Zinc finger and BTB domain-containing protein 32 (Zbtb32), Mus musculus [Q9JKD9]

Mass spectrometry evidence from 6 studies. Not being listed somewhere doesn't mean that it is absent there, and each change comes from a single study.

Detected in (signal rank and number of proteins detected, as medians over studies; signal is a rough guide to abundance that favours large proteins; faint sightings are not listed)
* cytotoxic T cells	#3700 of 6600 (1 study)
* CD8 T cells	#3800 of 5800 (2 studies, 2500 to 5100)

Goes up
* primary CD4+ T cells from mice transduced with an empty vector; CD3/CD28 activation for 24 h vs non-stimulated, empty vector: quantified only in Control 24 h (n=4)
* primary CD4+ T cells from mice transduced with an empty vector; CD3/CD28 activation for 48 h vs non-stimulated, empty vector: quantified only in Control 48 h (n=4)
* CD8+ T cells from wild-type mice; CD3/CD28 stimulation for 48 h vs not stimulated, Foxk1 knockout: quantified only in KO 48 h (n=4)
* mouse cytotoxic T lymphocytes (CD8+ effector T cells) expanded in culture; anti-CD3 restimulation (4.5 h) vs IL-2 maintained unstimulated, both untreated: 1.5-fold (n=4)

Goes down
* mouse cytotoxic T lymphocytes (CD8+ effector T cells) expanded in culture; doxycycline (4.5 h) vs untreated, both restimulated with anti-CD3: 1.9-fold (n=4)